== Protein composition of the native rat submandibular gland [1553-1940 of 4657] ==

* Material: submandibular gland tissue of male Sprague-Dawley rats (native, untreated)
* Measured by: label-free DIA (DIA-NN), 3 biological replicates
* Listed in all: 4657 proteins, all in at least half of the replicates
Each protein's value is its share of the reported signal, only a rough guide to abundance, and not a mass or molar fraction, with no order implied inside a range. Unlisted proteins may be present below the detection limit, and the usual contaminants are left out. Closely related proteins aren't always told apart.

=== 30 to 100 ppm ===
Symbol,Protein
Aacs,Acetoacetyl-CoA synthetase
Abhd11,sn-1-specific diacylglycerol lipase ABHD11
Abi1,Abl interactor 1
Ablim1,Actin-binding LIM protein 1
Acaca,Acetyl-CoA carboxylase 1
Acadsb,"Short/branched chain specific acyl-CoA dehydrogenase, mitochondrial"
Acot9,Acyl-CoA thioesterase 9
Acsl3,Fatty acid CoA ligase Acsl3
Actl6a,Actin-like protein 6A
Adam10,Disintegrin and metalloproteinase domain-containing protein 10
Add3,Gamma-adducin
Adpgk,ADP-dependent glucokinase
Ahcyl1,S-adenosylhomocysteine hydrolase-like protein 1
Ak3,
Akap12,A-kinase anchor protein 12
Akt2,RAC-beta serine/threonine-protein kinase
Alpl,"Alkaline phosphatase, tissue-nonspecific isozyme"
Ambp,Protein AMBP
Ank2,Ankyrin 2
Anp32e,Acidic leucine-rich nuclear phosphoprotein 32 family member E
Anxa1,Annexin A1
Aoc3,Amine oxidase [copper-containing] 3
Apeh,Acylamino-acid-releasing enzyme
Apex1,DNA repair nuclease/redox regulator APEX1
Api5,Apoptosis inhibitor 5
Appl1,"Adaptor protein, phosphotyrosine interacting with PH domain and leucine zipper 1"
Arfgap1,ADP-ribosylation factor GTPase-activating protein 1
Arpc1a,Actin-related protein 2/3 complex subunit 1A
Arpc2,Actin-related protein 2/3 complex subunit 2
Asmtl,Acetylserotonin O-methyltransferase-like
Aspa,Aspartoacylase
Ass1,Argininosuccinate synthase
B4galt7,"Beta-1,4-galactosyltransferase"
Babam1,BRISC and BRCA1-A complex member 1
Bag6,Large proline-rich protein BAG6
Bcas1,Breast carcinoma-amplified sequence 1 homolog
Bcr,Breakpoint cluster region protein
Bhlha15,Class A basic helix-loop-helix protein 15
Bles03,UPF0696 protein C11orf68 homolog
Blmh,Bleomycin hydrolase
Bola1,BolA-like protein 1
Bpifa2,BPI fold-containing family A member 2
Bpnt1,"3'(2'),5'-bisphosphate nucleotidase 1"
Brox,BRO1 domain-containing protein BROX
Bzw2,eIF5-mimic protein 1
C9h6orf132,Similar to human chromosome 6 open reading frame 132
Cad,Multifunctional protein CAD
Camk2d,Calcium/calmodulin-dependent protein kinase type II subunit delta
Capn1,Calpain-1 catalytic subunit
Casp6,Caspase-6
Cavin3,Caveolae-associated protein 3
Cbx3,Chromobox 3
Ccdc134,Coiled-coil domain-containing protein 134
Cct6a,Chaperonin containing TCP1 subunit 6A
Cd151,CD151 antigen
Cd163,Scavenger receptor cysteine-rich type 1 protein M130
Cd200,OX-2 membrane glycoprotein
Cd63,CD63 antigen
Chl1,Neural cell adhesion molecule L1-like protein
Chpt1,Cholinephosphotransferase 1
Clu,Clusterin
Cnn3,Calponin-3
Cnp,"2',3'-cyclic-nucleotide 3'-phosphodiesterase"
Cnpy3,Protein canopy homolog 3
Cog1,Conserved oligomeric Golgi complex subunit 1
Cog5,Conserved oligomeric Golgi complex subunit 5
Cog8,Conserved oligomeric Golgi complex subunit 8
Col15a1,Collagen type XV alpha 1 chain
Col18a1,Collagen type XVIII alpha 1 chain
Col2a1,Collagen alpha-1(II) chain
Col4a6,Collagen type IV alpha 6 chain
Cope,Coatomer subunit epsilon
Cops2,COP9 signalosome complex subunit 2
Cops8,COP9 signalosome complex subunit 8
Copz1,Coatomer subunit zeta
Copz2,Coatomer subunit zeta
Coq9,"Ubiquinone biosynthesis protein COQ9, mitochondrial"
Coro1a,Coronin-1A
Cpne1,Copine-1
Cpox,"Oxygen-dependent coproporphyrinogen-III oxidase, mitochondrial"
Cpsf6,Cleavage and polyadenylation specificity factor subunit 6
Cpt1a,"Carnitine O-palmitoyltransferase 1, liver isoform"
Cpt2,"Carnitine O-palmitoyltransferase 2, mitochondrial"
Cracr2a,Calcium release activated channel regulator 2A
Crat,Carnitine O-acetyltransferase
Crp,C-reactive protein
Cryz,Quinone oxidoreductase
Csnk2b,Casein kinase II subunit beta
Cstb,Cystatin-B
Ctbp1,C-terminal-binding protein 1
Ctsl,Procathepsin L
Ctsz,Cathepsin Z
Cux1,Homeobox protein cut-like 1
Cwf19l1,CWF19-like protein 1
Cyb5b,Cytochrome b5 type B
Cyb5r1,NADH-cytochrome b5 reductase 1
Cyfip1,Cytoplasmic FMR1-interacting protein
Cyp2t1,unspecific monooxygenase
Dctn5,
Ddah2,Putative hydrolase DDAH2
Ddx19a,RNA helicase
Dek,Protein DEK
Deptor,DEP domain containing MTOR-interacting protein
Derl1,Derlin
Dglucy,D-glutamate cyclase
Dhcr7,7-dehydrocholesterol reductase
Diaph1,Protein diaphanous homolog 1
Diaph2,Diaphanous-related formin 2
Dnaja1,DnaJ homolog subfamily A member 1
Dnaja3,"DnaJ homolog subfamily A member 3, mitochondrial"
Dnajc10,DnaJ homolog subfamily C member 10
Dnajc8,DnaJ homolog subfamily C member 8
Drg1,
Dst,Dystonin
Dtd1,D-aminoacyl-tRNA deacylase
Dtnb,Dystrobrevin beta
Dync1li2,Cytoplasmic dynein 1 light intermediate chain 2
Ebag9,Receptor-binding cancer antigen expressed on SiSo cells
Echdc2,Enoyl CoA hydratase domain containing 2
Eci1,"Enoyl-CoA delta isomerase 1, mitochondrial"
Efl1,Elongation factor-like GTPase 1
Eftud2,116 kDa U5 small nuclear ribonucleoprotein component
Eif2b4,Translation initiation factor eIF2B subunit delta
Eif4g2,
Eif4g3,"Eukaryotic translation initiation factor 4 gamma, 3"
Emc3,ER membrane protein complex subunit 3
Emc8,ER membrane protein complex subunit 8
Eml4,Echinoderm microtubule-associated protein-like 4
Entpd2,Ectonucleoside triphosphate diphosphohydrolase 2
Epb41,Protein 4.1
Erap1,Endoplasmic reticulum aminopeptidase 1
Erlin1,Erlin
Ero1b,Endoplasmic reticulum oxidoreductase 1 beta
Esrp1,Epithelial splicing regulatory protein 1
Esyt1,Extended synaptotagmin-1
Etl4,Enhancer trap locus 4
Exoc4,Exocyst complex component 4
Faf2,FAS-associated factor 2
Fam20b,"FAM20B, glycosaminoglycan xylosylkinase"
Fbn2,Fibrillin 2
Fkbp5,
Fkbp9,Peptidyl-prolyl cis-trans isomerase FKBP9
Flii,"FLII, actin remodeling protein"
Fmo3,Flavin-containing monooxygenase 3
Frg1,Protein FRG1
Ftl1,Ferritin light chain 1
Fxr1,RNA-binding protein FXR1
Fxyd3,FXYD domain-containing ion transport regulator 3
G6pdx,Glucose-6-phosphate 1-dehydrogenase
Galk1,Galactokinase
Galnt1,Polypeptide N-acetylgalactosaminyltransferase 1
Galnt12,Polypeptide N-acetylgalactosaminyltransferase
Gga2,"Golgi associated, gamma adaptin ear containing, ARF binding protein 2"
Gng12,Guanine nucleotide-binding protein subunit gamma
Gns,N-acetylglucosamine-6-sulfatase
Golga2,Golgin subfamily A member 2
Golga4,Golgin subfamily A member 4
Golgb1,Golgin B1
Gpr155,G protein-coupled receptor 155
Grpel1,"GrpE protein homolog 1, mitochondrial"
Gsta6,Glutathione S-transferase A6
Guk1,Guanylate kinase
Gyg1,Glycogenin-1
Hagh,"Hydroxyacylglutathione hydrolase, mitochondrial"
Hcfc1,Host cell factor 1
Hebp2,Heme-binding protein 2
Hgs,Hepatocyte growth factor-regulated tyrosine kinase substrate
Hsdl2,Hydroxysteroid dehydrogenase-like protein 2
Iars2,"Isoleucine--tRNA ligase, mitochondrial"
Igf2r,Insulin-like growth factor 2 receptor
Ilk,Scaffold protein ILK
Irf2bpl,Probable E3 ubiquitin-protein ligase IRF2BPL
Isoc2a,Isochorismatase domain containing 2A
Itga1,Integrin alpha-1
Itpr2,"Inositol 1,4,5-trisphosphate-gated calcium channel ITPR2"
Kcnn4,Intermediate conductance calcium-activated potassium channel protein 4
Kctd12,Potassium channel tetramerization domain containing 12
Kif13b,Kinesin family member 13B
Kpna3,Importin subunit alpha
Kpnb1,Importin subunit beta-1
Ktn1,Kinectin 1
Lad1,Ladinin 1
Lamtor1,Ragulator complex protein LAMTOR1
Lamtor3,Ragulator complex protein LAMTOR3
Lamtor4,Ragulator complex protein LAMTOR4
Larp4b,La ribonucleoprotein 4B
Letm1,Mitochondrial proton/calcium exchanger protein
Lims1,LIM and senescent cell antigen-like-containing domain protein
Lmf2,Lipase maturation factor 2
Lrp1,Prolow-density lipoprotein receptor-related protein 1
Lrrc47,Leucine rich repeat containing 47
Lrrfip1,Leucine-rich repeat flightless-interacting protein 1
Lsm12,LSM12 homolog
Lsm8,U6 snRNA-associated Sm-like protein LSm8
Lyn,Tyrosine-protein kinase Lyn
Macf1,Microtubule-actin cross-linking factor 1
Macroh2a2,Core histone macro-H2A
Map1lc3b,Microtubule-associated protein 1 light chain 3 beta
Map3k3,Mitogen activated protein kinase kinase kinase 3
Mapk1,Mitogen-activated protein kinase 1
Mapre2,Microtubule-associated protein RP/EB family member 2
Mat2a,S-adenosylmethionine synthase isoform type-2
Mat2b,Methionine adenosyltransferase 2 subunit beta
Mbnl1,Muscleblind-like protein 1
Me1,NADP-dependent malic enzyme
Memo1,Protein MEMO1
Metap2,Methionine aminopeptidase 2
Mgat4a,"Alpha-1,3-mannosyl-glycoprotein 4-beta-N-acetylglucosaminyltransferase A"
Mia2,MIA SH3 domain ER export factor 2
Mob1a,MOB kinase activator 1A
Mob2,MOB kinase activator 2
Mpc2,Mitochondrial pyruvate carrier 2
Mprip,Myosin phosphatase Rho-interacting protein
Mrpl12,Large ribosomal subunit protein bL12m
Msi2,RNA-binding protein Musashi homolog 2
Msra,Mitochondrial peptide methionine sulfoxide reductase
Mta2,"Metastasis associated 1 family, member 2"
Mtch1,Mitochondrial carrier homolog 1
Myo1d,Unconventional myosin-Id
Napg,Gamma-soluble NSF attachment protein
Naprt,Nicotinate phosphoribosyltransferase
Nck1,Cytoplasmic protein
Ndrg2,Protein NDRG2
Ndufa2,NADH dehydrogenase [ubiquinone] 1 alpha subcomplex subunit 2
Ndufa3,NADH dehydrogenase [ubiquinone] 1 alpha subcomplex subunit 3
Ndufs5,NADH dehydrogenase [ubiquinone] iron-sulfur protein 5
Nedd4,E3 ubiquitin-protein ligase NEDD4
Nemf,Ribosome quality control complex subunit NEMF
Nfu1,"NFU1 iron-sulfur cluster scaffold homolog, mitochondrial"
Nhsl3,NHS like 3
Nmd3,60S ribosomal export protein NMD3
Nploc4,Nuclear protein localization protein 4 homolog
Nptn,Neuroplastin
Nudc,Nuclear migration protein nudC
Nudt21,Cleavage and polyadenylation specificity factor subunit 5
Numa1,Nuclear mitotic apparatus protein 1
Nutf2,Nuclear transport factor 2
Ociad1,OCIA domain-containing protein 1
Odr4,Protein odr-4 homolog
P2rx7,P2X purinoceptor 7
P56571,"ES1 protein homolog, mitochondrial"
Palld,Palladin
Paox,Polyamine oxidase
Parp14,Poly [ADP-ribose] polymerase
Pbxip1,Pre-B-cell leukemia transcription factor-interacting protein 1
Pcnp,PEST proteolytic signal-containing nuclear protein
Pdk2,"[Pyruvate dehydrogenase (acetyl-transferring)] kinase isozyme 2, mitochondrial"
Pef1,Peflin
Pfas,Phosphoribosylformylglycinamidine synthase
Pfdn6,Prefoldin subunit 6
Pfn2,Profilin-2
Pgm3,Phosphoacetylglucosamine mutase
Picalm,Phosphatidylinositol-binding clathrin assembly protein
Pitrm1,"Presequence protease, mitochondrial"
Pkp1,Plakophilin-1
Pkp3,Plakophilin-3
Plaa,Phospholipase A-2-activating protein
Pld3,5'-3' exonuclease PLD3
Plekha7,Pleckstrin homology domain containing A7
Pml,Protein PML
Ppa2,inorganic diphosphatase
Ppid,Peptidyl-prolyl cis-trans isomerase D
Ppm1a,Protein phosphatase 1A
Ppm1g,Protein phosphatase 1G
Ppp1r14a,Protein phosphatase 1 regulatory subunit 14A
Ppp3ca,Protein phosphatase 3 catalytic subunit alpha
Prom2,
Psmb2,Proteasome subunit beta type-2
Psmb7,Proteasome subunit beta type-7
Psmb9,Proteasome subunit beta type-9
Ptgr3,15-oxoprostaglandin 13-reductase
Ptpa,Serine/threonine-protein phosphatase 2A activator
Ptpn11,Tyrosine-protein phosphatase non-receptor type 11
Ptpn6,Tyrosine-protein phosphatase non-receptor type 6
Pts,6-pyruvoyl tetrahydrobiopterin synthase
Qpctl,Glutaminyl-peptide cyclotransferase-like protein
Rab25,Ras-related protein Rab-25
Rab3gap2,Rab3 GTPase-activating protein non-catalytic subunit
Rab5c,small monomeric GTPase
Rabl6,"RAB, member RAS oncogene family-like 6"
Ranbp2,E3 SUMO-protein ligase RanBP2
Rbbp9,Serine hydrolase RBBP9
Rbm25,
Rbm39,RNA binding motif protein 39
Rbmxl1/Rbmxrtl,"RNA binding motif protein, X-linked-like-1"
Rbpms,RNA-binding protein with multiple splicing
Rcc2,Protein RCC2
Rcn3,Reticulocalbin-3
Rheb,GTP-binding protein Rheb
Rhog,Rho-related GTP-binding protein RhoG
Rnf123,E3 ubiquitin-protein ligase RNF123
Rnh1,Ribonuclease inhibitor
Rps6ka3,Ribosomal protein S6 kinase
Rras,Ras-related protein R-Ras
S100a1,Protein S100-A1
Sacm1l,Phosphatidylinositol-3-phosphatase SAC1
Sardh,"Sarcosine dehydrogenase, mitochondrial"
Sccpdh,Saccharopine dehydrogenase-like oxidoreductase
Scpep1,Retinoid-inducible serine carboxypeptidase
Scrn2,Secernin-2
Scyl1,N-terminal kinase-like protein
Sdcbp,Syntenin-1
Sdf2,Stromal cell derived factor 2
Septin11,Septin-11
Septin8,Septin-8
Serpina3m,Serine protease inhibitor A3M
Serpina4,Serpin family A member 4
Serpina6,Corticosteroid-binding globulin
Serpinb1a,Leukocyte elastase inhibitor A
Serpinf1,
Serpinf2,Serpin family F member 2
Serping1,Plasma protease C1 inhibitor
Sf3b3,Splicing factor 3B subunit 3
Sgsm3,Small G protein signaling modulator 3
Shmt1,Serine hydroxymethyltransferase
Slc15a4,Solute carrier family 15 member 4
Slc29a1,Equilibrative nucleoside transporter 1
Slc30a6,Zinc transporter 6
Slc35a1,Solute carrier family 35 member A1
Slc44a1,Choline transporter-like protein 1
Slc44a2,Choline transporter-like protein 2
Slc9a1,Sodium/hydrogen exchanger 1
Slk,STE20-like serine/threonine-protein kinase
Sltm,SAFB-like transcription modulator
Smap1,Small ArfGAP 1
Smarca4,SWI/SNF-related matrix-associated actin-dependent regulator of chromatin subfamily A member 4
Snrnp40,U5 small nuclear ribonucleoprotein 40 kDa protein
Snrpb2,Small nuclear ribonucleoprotein polypeptide B2
Snx27,Sorting nexin-27
Sorbs3,Vinexin
Spon1,Spondin-1
Srp14,Signal recognition particle 14 kDa protein
Srrm2,Serine/arginine repetitive matrix 2
Srrt,Arsenite-resistance protein 2
Srsf10,Serine and arginine rich splicing factor 10
Ssbp1,"Single-stranded DNA-binding protein, mitochondrial"
St3gal1,"CMP-N-acetylneuraminate-beta-galactosamide-alpha-2,3-sialyltransferase 1"
St3gal4,"CMP-N-acetylneuraminate-beta-galactosamide-alpha-2,3-sialyltransferase 4"
Stat1,Signal transducer and activator of transcription
Stoml2,"Stomatin-like protein 2, mitochondrial"
Stxbp6,Syntaxin-binding protein 6
Sugt1,Protein SGT1 homolog
Supt5h,Transcription elongation factor SPT5
Svip,Small VCP/p97-interacting protein
Tbc1d23,TBC1 domain family member 23
Tbca,Tubulin-specific chaperone A
Tbcb,Tubulin-folding cofactor B
Tcea1,Transcription elongation factor A protein 1
Tcp1,T-complex protein 1 subunit alpha
Thop1,Thimet oligopeptidase
Thrap3,Thyroid hormone receptor-associated protein 3
Thumpd1,THUMP domain-containing protein 1
Timm8a,Mitochondrial import inner membrane translocase subunit Tim8 A
Tjp1,Tight junction protein ZO-1
Tmco1,Calcium load-activated calcium channel
Tmem14c,Transmembrane protein 14C
Tmt1a,Thiol methyltransferase 1A
Tns1,Tensin 1
Tns3,Tensin 3
Tom1,Target of myb1 membrane trafficking protein
Top1,DNA topoisomerase 1
Tor1aip1,Torsin-1A-interacting protein 1
Tppp3,Tubulin polymerization-promoting protein family member 3
Triap1,TP53 regulated inhibitor of apoptosis 1
Trim25,E3 ubiquitin/ISG15 ligase TRIM25
Trip11,Thyroid hormone receptor interactor 11
Tsc22d4,TSC22 domain family protein 4
Tspan8,Tetraspanin
Ttll12,Tubulin tyrosine ligase like 12
Tubb3,Tubulin beta-3 chain
Uap1l1,UDP-N-acetylhexosamine pyrophosphorylase-like protein 1
Uba6,Ubiquitin-like modifier activating enzyme 6
Ube2g1,Ubiquitin-conjugating enzyme E2 G1
Ubqln1,Ubiquilin-1
Uchl5,Ubiquitin carboxyl-terminal hydrolase
Upf1,Regulator of nonsense transcripts 1
Usp10,Ubiquitin carboxyl-terminal hydrolase 10
Vps4a,Vacuolar protein sorting-associated protein 4A
Wipf3,WAS/WASL-interacting protein family member 3
Wls,Protein wntless homolog
Xylb,Xylulose kinase
Yap1,Transcriptional coactivator YAP1
Yes1,Tyrosine-protein kinase Yes
Ythdf3,YTH domain-containing family protein
Zc3h15,Zinc finger CCCH domain-containing protein 15
Zfp706,Zinc finger protein 706
Zfpl1,Zinc finger protein-like 1
Znrd2,Zinc ribbon domain containing 2